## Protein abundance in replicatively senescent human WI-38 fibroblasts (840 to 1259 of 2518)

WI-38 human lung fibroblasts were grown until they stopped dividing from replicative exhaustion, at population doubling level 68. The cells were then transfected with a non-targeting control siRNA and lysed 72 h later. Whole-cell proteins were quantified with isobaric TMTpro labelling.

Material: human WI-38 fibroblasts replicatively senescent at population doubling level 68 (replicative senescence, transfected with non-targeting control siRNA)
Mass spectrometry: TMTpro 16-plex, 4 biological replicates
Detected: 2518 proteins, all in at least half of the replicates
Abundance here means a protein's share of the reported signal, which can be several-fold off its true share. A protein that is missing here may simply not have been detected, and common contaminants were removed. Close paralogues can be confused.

| rank | symbol | accession | share (%) |
| --- | --- | --- | --- |
| 840 | RPS19 | P39019 | 0.019 |
| 841 | UBA6 | A0AVT1 | 0.019 |
| 842 | HNRNPDL | O14979 | 0.019 |
| 843 | RPL17 | P18621 | 0.019 |
| 844 | RNF213 | Q63HN8 | 0.019 |
| 845 | SFXN3 | Q9BWM7 | 0.019 |
| 846 | PSMB7 | Q99436 | 0.019 |
| 847 | EGFR | P00533 | 0.019 |
| 848 | OAT | P04181 | 0.019 |
| 849 | FXR1 | P51114 | 0.019 |
| 850 | PRCP | P42785 | 0.019 |
| 851 | TXNL1 | O43396 | 0.019 |
| 852 | PDHA1 | P08559 | 0.019 |
| 853 | DHX15 | O43143 | 0.019 |
| 854 | GET3 | O43681 | 0.019 |
| 855 | GLS | O94925 | 0.019 |
| 856 | PRRC1 | Q96M27 | 0.019 |
| 857 | QARS1 | P47897 | 0.018 |
| 858 | SSR1 | P43307 | 0.018 |
| 859 | CHORDC1 | Q9UHD1 | 0.018 |
| 860 | SRSF1 | Q07955 | 0.018 |
| 861 | CSE1L | P55060 | 0.018 |
| 862 | GSR | P00390 | 0.018 |
| 863 | WFS1 | O76024 | 0.018 |
| 864 | NSFL1C | Q9UNZ2 | 0.018 |
| 865 | HNRNPA0 | Q13151 | 0.018 |
| 866 | FKBP4 | Q02790 | 0.018 |
| 867 | ACOT9 | Q9Y305 | 0.018 |
| 868 | DNAJC3 | Q13217 | 0.018 |
| 869 | UBA2 | Q9UBT2 | 0.018 |
| 870 | RPL27 | P61353 | 0.018 |
| 871 | CAD | P27708 | 0.018 |
| 872 | DYNC1LI2 | O43237 | 0.018 |
| 873 | GLG1 | Q92896 | 0.018 |
| 874 | EIF4A2 | Q14240 | 0.018 |
| 875 | ERP29 | P30040 | 0.018 |
| 876 | UBE2L3 | P68036 | 0.018 |
| 877 | PPIF | P30405 | 0.018 |
| 878 | MYO6 | Q9UM54 | 0.018 |
| 879 | AKR1A1 | P14550 | 0.018 |
| 880 | RMDN1 | Q96DB5 | 0.018 |
| 881 | OXSR1 | O95747 | 0.018 |
| 882 | CAPRIN1 | Q14444 | 0.018 |
| 883 | TRIOBP | Q9H2D6 | 0.018 |
| 884 | PSMD14 | O00487 | 0.018 |
| 885 | TOMM70 | O94826 | 0.018 |
| 886 | NAA15 | Q9BXJ9 | 0.018 |
| 887 | RTN3 | O95197 | 0.018 |
| 888 | RTRAF | Q9Y224 | 0.017 |
| 889 | GM2A | P17900 | 0.017 |
| 890 | ATP13A1 | Q9HD20 | 0.017 |
| 891 | GATD3 | P0DPI2 | 0.017 |
| 892 | RPL27A | P46776 | 0.017 |
| 893 | PSMD4 | P55036 | 0.017 |
| 894 | SNRNP70 | P08621 | 0.017 |
| 895 | HNRNPH3 | P31942 | 0.017 |
| 896 | GAA | P10253 | 0.017 |
| 897 | FARSA | Q9Y285 | 0.017 |
| 898 | TNS1 | Q9HBL0 | 0.017 |
| 899 | NCKAP1 | Q9Y2A7 | 0.017 |
| 900 | RAB32 | Q13637 | 0.017 |
| 901 | DNAJB11 | Q9UBS4 | 0.017 |
| 902 | ACAA2 | P42765 | 0.017 |
| 903 | SPAG9 | O60271 | 0.017 |
| 904 | UPF1 | Q92900 | 0.017 |
| 905 | KRT18 | P05783 | 0.017 |
| 906 | PCMT1 | P22061 | 0.017 |
| 907 | MGST3 | O14880 | 0.017 |
| 908 | THBS4 | P35443 | 0.017 |
| 909 | PRPF19 | Q9UMS4 | 0.017 |
| 910 | CD81 | P60033 | 0.017 |
| 911 | NIPSNAP3A | Q9UFN0 | 0.017 |
| 912 | RSL1D1 | O76021 | 0.017 |
| 913 | IGF2R | P11717 | 0.017 |
| 914 | CTBP1 | Q13363 | 0.017 |
| 915 | UBAP2L | Q14157 | 0.016 |
| 916 | CTSC | P53634 | 0.016 |
| 917 | CHMP1B | Q7LBR1 | 0.016 |
| 918 | LPP | Q93052 | 0.016 |
| 919 | U2AF2 | P26368 | 0.016 |
| 920 | BAG2 | O95816 | 0.016 |
| 921 | TWF2 | Q6IBS0 | 0.016 |
| 922 | SH3BGRL3 | Q9H299 | 0.016 |
| 923 | PPP1R7 | Q15435 | 0.016 |
| 924 | SEC11A | P67812 | 0.016 |
| 925 | GPD2 | P43304 | 0.016 |
| 926 | NUDC | Q9Y266 | 0.016 |
| 927 | PIP4K2A | P48426 | 0.016 |
| 928 | TMX3 | Q96JJ7 | 0.016 |
| 929 | ALDOC | P09972 | 0.016 |
| 930 | AIFM1 | O95831 | 0.016 |
| 931 | G3BP1 | Q13283 | 0.016 |
| 932 | TMEM109 | Q9BVC6 | 0.016 |
| 933 | LMF2 | Q9BU23 | 0.016 |
| 934 | EIF4E | P06730 | 0.016 |
| 935 | CAB39 | Q9Y376 | 0.016 |
| 936 | MME | P08473 | 0.016 |
| 937 | ECH1 | Q13011 | 0.016 |
| 938 | ATP5F1D | P30049 | 0.016 |
| 939 | UFD1 | Q92890 | 0.016 |
| 940 | ATP6V0A1 | Q93050 | 0.016 |
| 941 | HMOX2 | P30519 | 0.016 |
| 942 | HINT1 | P49773 | 0.016 |
| 943 | LETM1 | O95202 | 0.016 |
| 944 | DDT | P30046 | 0.016 |
| 945 | PSME1 | Q06323 | 0.016 |
| 946 | VPS26A | O75436 | 0.016 |
| 947 | F13A1 | P00488 | 0.016 |
| 948 | ANKFY1 | Q9P2R3 | 0.016 |
| 949 | LUC7L2 | Q9Y383 | 0.016 |
| 950 | SRSF2 | Q01130 | 0.016 |
| 951 | PSMB6 | P28072 | 0.016 |
| 952 | RBBP4 | Q09028 | 0.016 |
| 953 | SEC13 | P55735 | 0.016 |
| 954 | IGF2BP2 | Q9Y6M1 | 0.016 |
| 955 | MAP2K3 | P46734 | 0.016 |
| 956 | NPC2 | P61916 | 0.016 |
| 957 | TCIRG1 | Q13488 | 0.015 |
| 958 | SSR3 | Q9UNL2 | 0.015 |
| 959 | LGALS3BP | Q08380 | 0.015 |
| 960 | PSAP | P07602 | 0.015 |
| 961 | AP3M1 | Q9Y2T2 | 0.015 |
| 962 | LARP1 | Q6PKG0 | 0.015 |
| 963 | CTHRC1 | Q96CG8 | 0.015 |
| 964 | SLC35F6 | Q8N357 | 0.015 |
| 965 | TIMM44 | O43615 | 0.015 |
| 966 | SACM1L | Q9NTJ5 | 0.015 |
| 967 | SDHB | P21912 | 0.015 |
| 968 | ERAP1 | Q9NZ08 | 0.015 |
| 969 | G3BP2 | Q9UN86 | 0.015 |
| 970 | SEC24C | P53992 | 0.015 |
| 971 | NACA | Q13765 | 0.015 |
| 972 | FAM120A | Q9NZB2 | 0.015 |
| 973 | UQCRC1 | P31930 | 0.015 |
| 974 | SRP54 | P61011 | 0.015 |
| 975 | RCN3 | Q96D15 | 0.015 |
| 976 | RPL22 | P35268 | 0.015 |
| 977 | PPIC | P45877 | 0.015 |
| 978 | PRPF8 | Q6P2Q9 | 0.015 |
| 979 | SUGT1 | Q9Y2Z0 | 0.015 |
| 980 | SEC24D | O94855 | 0.015 |
| 981 | HNRNPF | P52597 | 0.015 |
| 982 | AK4 | P27144 | 0.015 |
| 983 | CTSZ | Q9UBR2 | 0.015 |
| 984 | CRAT | P43155 | 0.015 |
| 985 | AMY1A | P04745 | 0.015 |
| 986 | CUL4B | Q13620 | 0.015 |
| 987 | DKC1 | O60832 | 0.015 |
| 988 | GSTM3 | P21266 | 0.015 |
| 989 | APEX1 | P27695 | 0.015 |
| 990 | F3 | P13726 | 0.015 |
| 991 | EMC7 | Q9NPA0 | 0.015 |
| 992 | RPS24 | P62847 | 0.014 |
| 993 | NMT1 | P30419 | 0.014 |
| 994 | TECR | Q9NZ01 | 0.014 |
| 995 | SUCLA2 | Q9P2R7 | 0.014 |
| 996 | SPCS1 | Q9Y6A9 | 0.014 |
| 997 | SERPINA10 | Q9UK55 | 0.014 |
| 998 | ADAR | P55265 | 0.014 |
| 999 | CD109 | Q6YHK3 | 0.014 |
| 1000 | ENG | P17813 | 0.014 |
| 1001 | ABLIM3 | O94929 | 0.014 |
| 1002 | SRSF7 | Q16629 | 0.014 |
| 1003 | SAFB | Q15424 | 0.014 |
| 1004 | HMGA1 | P17096 | 0.014 |
| 1005 | PRSS1 | P07477 | 0.014 |
| 1006 | ITGAV | P06756 | 0.014 |
| 1007 | VAMP2 | P63027 | 0.014 |
| 1008 | SRPRA | P08240 | 0.014 |
| 1009 | WLS | Q5T9L3 | 0.014 |
| 1010 | CMPK1 | P30085 | 0.014 |
| 1011 | SLC25A5 | P05141 | 0.014 |
| 1012 | MARCKS | P29966 | 0.014 |
| 1013 | TBC1D2 | Q9BYX2 | 0.014 |
| 1014 | SRP68 | Q9UHB9 | 0.014 |
| 1015 | ASAH1 | Q13510 | 0.014 |
| 1016 | EIF3G | O75821 | 0.014 |
| 1017 | EIF3E | P60228 | 0.014 |
| 1018 | SH3GL1 | Q99961 | 0.014 |
| 1019 | MXRA7 | P84157 | 0.014 |
| 1020 | LUZP1 | Q86V48 | 0.014 |
| 1021 | SCFD1 | Q8WVM8 | 0.014 |
| 1022 | PRKCA | P17252 | 0.014 |
| 1023 | GOT1 | P17174 | 0.014 |
| 1024 | EHD4 | Q9H223 | 0.013 |
| 1025 | HGS | O14964 | 0.013 |
| 1026 | HAGH | Q16775 | 0.013 |
| 1027 | ENAH | Q8N8S7 | 0.013 |
| 1028 | CDC42BPB | Q9Y5S2 | 0.013 |
| 1029 | SEC63 | Q9UGP8 | 0.013 |
| 1030 | PMM2 | O15305 | 0.013 |
| 1031 | RPL30 | P62888 | 0.013 |
| 1032 | FAM3C | Q92520 | 0.013 |
| 1033 | DUSP3 | P51452 | 0.013 |
| 1034 | SAMHD1 | Q9Y3Z3 | 0.013 |
| 1035 | TMTC3 | Q6ZXV5 | 0.013 |
| 1036 | HNRNPAB | Q99729 | 0.013 |
| 1037 | TIMP2 | P16035 | 0.013 |
| 1038 | ALDH1B1 | P30837 | 0.013 |
| 1039 | RPL37A | P61513 | 0.013 |
| 1040 | KPNA4 | O00629 | 0.013 |
| 1041 | CAV2 | P51636 | 0.013 |
| 1042 | RAB18 | Q9NP72 | 0.013 |
| 1043 | PCYT1A | P49585 | 0.013 |
| 1044 | PSMA2 | P25787 | 0.013 |
| 1045 | GTPBP4 | Q9BZE4 | 0.013 |
| 1046 | KANK2 | Q63ZY3 | 0.013 |
| 1047 | TCOF1 | Q13428 | 0.013 |
| 1048 | OPTN | Q96CV9 | 0.013 |
| 1049 | SUPT16H | Q9Y5B9 | 0.013 |
| 1050 | TARDBP | Q13148 | 0.013 |
| 1051 | SLC12A4 | Q9UP95 | 0.013 |
| 1052 | SLC1A5 | Q15758 | 0.013 |
| 1053 | MYADM | Q96S97 | 0.013 |
| 1054 | POFUT2 | Q9Y2G5 | 0.013 |
| 1055 | RPL14 | P50914 | 0.013 |
| 1056 | GGH | Q92820 | 0.013 |
| 1057 | PARP9 | Q8IXQ6 | 0.013 |
| 1058 | NSUN2 | Q08J23 | 0.013 |
| 1059 | LRRC47 | Q8N1G4 | 0.013 |
| 1060 | SSBP1 | Q04837 | 0.013 |
| 1061 | ARFGAP3 | Q9NP61 | 0.013 |
| 1062 | MPST | P25325 | 0.013 |
| 1063 | LACTB | P83111 | 0.013 |
| 1064 | SERPINB2 | P05120 | 0.013 |
| 1065 | ACSL3 | O95573 | 0.013 |
| 1066 | SRP14 | P37108 | 0.012 |
| 1067 | HSDL2 | Q6YN16 | 0.012 |
| 1068 | RP2 | O75695 | 0.012 |
| 1069 | THRAP3 | Q9Y2W1 | 0.012 |
| 1070 | IGFBP7 | Q16270 | 0.012 |
| 1071 | RPS17 | P08708 | 0.012 |
| 1072 | DYNC1LI1 | Q9Y6G9 | 0.012 |
| 1073 | RAB5B | P61020 | 0.012 |
| 1074 | TSPAN3 | O60637 | 0.012 |
| 1075 | IGFBP3 | P17936 | 0.012 |
| 1076 | ADPGK | Q9BRR6 | 0.012 |
| 1077 | BCLAF1 | Q9NYF8 | 0.012 |
| 1078 | MYL9 | P24844 | 0.012 |
| 1079 | CEP290 | O15078 | 0.012 |
| 1080 | DST | Q03001 | 0.012 |
| 1081 | PMPCA | Q10713 | 0.012 |
| 1082 | COPS4 | Q9BT78 | 0.012 |
| 1083 | DTD1 | Q8TEA8 | 0.012 |
| 1084 | STAM | Q92783 | 0.012 |
| 1085 | NHLRC2 | Q8NBF2 | 0.012 |
| 1086 | INF2 | Q27J81 | 0.012 |
| 1087 | NIPSNAP1 | Q9BPW8 | 0.012 |
| 1088 | COMP | P49747 | 0.012 |
| 1089 | DGKA | P23743 | 0.012 |
| 1090 | C1QTNF3 | Q9BXJ4 | 0.012 |
| 1091 | YBX3 | P16989 | 0.012 |
| 1092 | LOXL2 | Q9Y4K0 | 0.012 |
| 1093 | YKT6 | O15498 | 0.012 |
| 1094 | VPS4B | O75351 | 0.012 |
| 1095 | GOLGA4 | Q13439 | 0.012 |
| 1096 | RHOC | P08134 | 0.012 |
| 1097 | RHOG | P84095 | 0.012 |
| 1098 | NRAS | P01111 | 0.012 |
| 1099 | UBE2M | P61081 | 0.012 |
| 1100 | ARPC3 | O15145 | 0.012 |
| 1101 | UBE2K | P61086 | 0.012 |
| 1102 | NSDHL | Q15738 | 0.012 |
| 1103 | H2AC20 | Q16777 | 0.012 |
| 1104 | MAP1S | Q66K74 | 0.012 |
| 1105 | HABP2 | Q14520 | 0.012 |
| 1106 | MAP2K1 | Q02750 | 0.012 |
| 1107 | PSPC1 | Q8WXF1 | 0.012 |
| 1108 | IPO7 | O95373 | 0.012 |
| 1109 | TRA2B | P62995 | 0.012 |
| 1110 | AHNAK2 | Q8IVF2 | 0.012 |
| 1111 | SLC39A7 | Q92504 | 0.012 |
| 1112 | HERC4 | Q5GLZ8 | 0.011 |
| 1113 | USP9X | Q93008 | 0.011 |
| 1114 | PFKM | P08237 | 0.011 |
| 1115 | EIF3F | O00303 | 0.011 |
| 1116 | CIRBP | Q14011 | 0.011 |
| 1117 | RBM25 | P49756 | 0.011 |
| 1118 | CLIP2 | Q9UDT6 | 0.011 |
| 1119 | FABP5 | Q01469 | 0.011 |
| 1120 | ZMPSTE24 | O75844 | 0.011 |
| 1121 | MAPK3 | P27361 | 0.011 |
| 1122 | NCSTN | Q92542 | 0.011 |
| 1123 | PSMB5 | P28074 | 0.011 |
| 1124 | MAT2B | Q9NZL9 | 0.011 |
| 1125 | PGRMC1 | O00264 | 0.011 |
| 1126 | PHGDH | O43175 | 0.011 |
| 1127 | SFRP1 | Q8N474 | 0.011 |
| 1128 | GIPC1 | O14908 | 0.011 |
| 1129 | DLAT | P10515 | 0.011 |
| 1130 | JUP | P14923 | 0.011 |
| 1131 | PDXK | O00764 | 0.011 |
| 1132 | TPD52L2 | O43399 | 0.011 |
| 1133 | RNPEP | Q9H4A4 | 0.011 |
| 1134 | PLAU | P00749 | 0.011 |
| 1135 | BPNT1 | O95861 | 0.011 |
| 1136 | PTGES3 | Q15185 | 0.011 |
| 1137 | GMPS | P49915 | 0.011 |
| 1138 | HMGB2 | P26583 | 0.011 |
| 1139 | LMNB1 | P20700 | 0.011 |
| 1140 | NXN | Q6DKJ4 | 0.011 |
| 1141 | ATP6V0D1 | P61421 | 0.011 |
| 1142 | POFUT1 | Q9H488 | 0.011 |
| 1143 | FDPS | P14324 | 0.011 |
| 1144 | CD59 | P13987 | 0.011 |
| 1145 | RBM14 | Q96PK6 | 0.011 |
| 1146 | LONP1 | P36776 | 0.011 |
| 1147 | EIF3M | Q7L2H7 | 0.011 |
| 1148 | MAN2A1 | Q16706 | 0.011 |
| 1149 | EFTUD2 | Q15029 | 0.011 |
| 1150 | CSNK2A1 | P68400 | 0.011 |
| 1151 | TPP2 | P29144 | 0.011 |
| 1152 | CYB5B | O43169 | 0.011 |
| 1153 | RPL21 | P46778 | 0.011 |
| 1154 | DDX21 | Q9NR30 | 0.011 |
| 1155 | PDCD10 | Q9BUL8 | 0.011 |
| 1156 | MCTS1 | Q9ULC4 | 0.011 |
| 1157 | ATP6V1C1 | P21283 | 0.011 |
| 1158 | ESYT2 | A0FGR8 | 0.011 |
| 1159 | SCAMP4 | Q969E2 | 0.011 |
| 1160 | ACSL4 | O60488 | 0.011 |
| 1161 | SNU13 | P55769 | 0.011 |
| 1162 | P3H3 | Q8IVL6 | 0.01 |
| 1163 | SPCS3 | P61009 | 0.01 |
| 1164 | NME1 | P15531 | 0.01 |
| 1165 | PSMD5 | Q16401 | 0.01 |
| 1166 | EIF3D | O15371 | 0.01 |
| 1167 | DAD1 | P61803 | 0.01 |
| 1168 | STAT3 | P40763 | 0.01 |
| 1169 | ARPC5 | O15511 | 0.01 |
| 1170 | TAP2 | Q03519 | 0.01 |
| 1171 | PPP2R2A | P63151 | 0.01 |
| 1172 | TPR | P12270 | 0.01 |
| 1173 | PXN | P49023 | 0.01 |
| 1174 | MMP2 | P08253 | 0.01 |
| 1175 | CYFIP1 | Q7L576 | 0.01 |
| 1176 | ARL3 | P36405 | 0.01 |
| 1177 | PTPN11 | Q06124 | 0.01 |
| 1178 | TRAP1 | Q12931 | 0.01 |
| 1179 | MTHFD1L | Q6UB35 | 0.01 |
| 1180 | NOP58 | Q9Y2X3 | 0.01 |
| 1181 | ITGA6 | P23229 | 0.01 |
| 1182 | LAMTOR1 | Q6IAA8 | 0.01 |
| 1183 | TNKS1BP1 | Q9C0C2 | 0.01 |
| 1184 | DRG2 | P55039 | 0.01 |
| 1185 | HNRNPH2 | P55795 | 0.0099 |
| 1186 | ZC3HAV1 | Q7Z2W4 | 0.0099 |
| 1187 | CPNE2 | Q96FN4 | 0.0099 |
| 1188 | AP3S1 | Q92572 | 0.0099 |
| 1189 | RPL32 | P62910 | 0.0099 |
| 1190 | FAF2 | Q96CS3 | 0.0098 |
| 1191 | DDX6 | P26196 | 0.0098 |
| 1192 | ETHE1 | O95571 | 0.0098 |
| 1193 | SEC23IP | Q9Y6Y8 | 0.0098 |
| 1194 | UBE2D3 | P61077 | 0.0098 |
| 1195 | PVR | P15151 | 0.0098 |
| 1196 | CFL2 | Q9Y281 | 0.0097 |
| 1197 | FKBP3 | Q00688 | 0.0097 |
| 1198 | NNMT | P40261 | 0.0097 |
| 1199 | ECE1 | P42892 | 0.0097 |
| 1200 | NDUFS2 | O75306 | 0.0097 |
| 1201 | ALDH7A1 | P49419 | 0.0097 |
| 1202 | DTYMK | P23919 | 0.0097 |
| 1203 | CMAS | Q8NFW8 | 0.0097 |
| 1204 | VNN1 | O95497 | 0.0096 |
| 1205 | UBR4 | Q5T4S7 | 0.0096 |
| 1206 | COL12A1 | Q99715 | 0.0096 |
| 1207 | ELAVL1 | Q15717 | 0.0096 |
| 1208 | NPLOC4 | Q8TAT6 | 0.0096 |
| 1209 | EIF4G3 | O43432 | 0.0096 |
| 1210 | PGM2 | Q96G03 | 0.0096 |
| 1211 | PSMD7 | P51665 | 0.0095 |
| 1212 | ACBD3 | Q9H3P7 | 0.0095 |
| 1213 | H1-2 | P16403 | 0.0095 |
| 1214 | ITGA3 | P26006 | 0.0095 |
| 1215 | HEBP1 | Q9NRV9 | 0.0095 |
| 1216 | CUL2 | Q13617 | 0.0095 |
| 1217 | SNX9 | Q9Y5X1 | 0.0095 |
| 1218 | ACAA1 | P09110 | 0.0095 |
| 1219 | ACAP2 | Q15057 | 0.0095 |
| 1220 | GART | P22102 | 0.0094 |
| 1221 | MYBBP1A | Q9BQG0 | 0.0094 |
| 1222 | EIF4A3 | P38919 | 0.0094 |
| 1223 | TIGAR | Q9NQ88 | 0.0094 |
| 1224 | PTRH2 | Q9Y3E5 | 0.0093 |
| 1225 | PTK7 | Q13308 | 0.0093 |
| 1226 | CPPED1 | Q9BRF8 | 0.0093 |
| 1227 | CCDC22 | O60826 | 0.0093 |
| 1228 | KDELR2 | P33947 | 0.0093 |
| 1229 | H6PD | O95479 | 0.0093 |
| 1230 | GOLGA3 | Q08378 | 0.0093 |
| 1231 | VKORC1 | Q9BQB6 | 0.0093 |
| 1232 | RPL23A | P62750 | 0.0093 |
| 1233 | LNPK | Q9C0E8 | 0.0092 |
| 1234 | TRIP10 | Q15642 | 0.0092 |
| 1235 | NUDT5 | Q9UKK9 | 0.0092 |
| 1236 | RELA | Q04206 | 0.0092 |
| 1237 | UFM1 | P61960 | 0.0092 |
| 1238 | LNPEP | Q9UIQ6 | 0.0092 |
| 1239 | XIRP1 | Q702N8 | 0.0092 |
| 1240 | NMI | Q13287 | 0.0092 |
| 1241 | NDUFA13 | Q9P0J0 | 0.0092 |
| 1242 | RAB13 | P51153 | 0.0092 |
| 1243 | ATP5MF | P56134 | 0.0092 |
| 1244 | SLC38A2 | Q96QD8 | 0.0091 |
| 1245 | LYZ | P61626 | 0.0091 |
| 1246 | TAP1 | Q03518 | 0.0091 |
| 1247 | FUBP3 | Q96I24 | 0.0091 |
| 1248 | WDR44 | Q5JSH3 | 0.0091 |
| 1249 | CEP170 | Q5SW79 | 0.009 |
| 1250 | ERC1 | Q8IUD2 | 0.009 |
| 1251 | NRDC | O43847 | 0.009 |
| 1252 | ADD3 | Q9UEY8 | 0.009 |
| 1253 | POR | P16435 | 0.009 |
| 1254 | SNX2 | O60749 | 0.009 |
| 1255 | ARPC5L | Q9BPX5 | 0.009 |
| 1256 | UCHL3 | P15374 | 0.0089 |
| 1257 | PAFAH1B2 | P68402 | 0.0089 |
| 1258 | PYCR1 | P32322 | 0.0089 |
| 1259 | STK10 | O94804 | 0.0089 |